== Arabidopsis thaliana NAD(P)-binding Rossmann-fold superfamily protein (At4g11410) [Q9LDY7] ==

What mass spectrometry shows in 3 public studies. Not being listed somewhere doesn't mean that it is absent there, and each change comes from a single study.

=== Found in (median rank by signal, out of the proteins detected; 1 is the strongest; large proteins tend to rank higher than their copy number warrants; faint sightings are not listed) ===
• whole plant [#5600 of 10000 (1 study)]

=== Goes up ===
• imbibed (48 h) vs after-ripened seeds, monosomal fraction — seeds of Arabidopsis thaliana accession Col-0 — 4.4-fold (n=3)

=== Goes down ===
• var1-1 mutant vs wild type, under cold stress at 12 °C — whole Arabidopsis thaliana plants — 1.7-fold (n=3)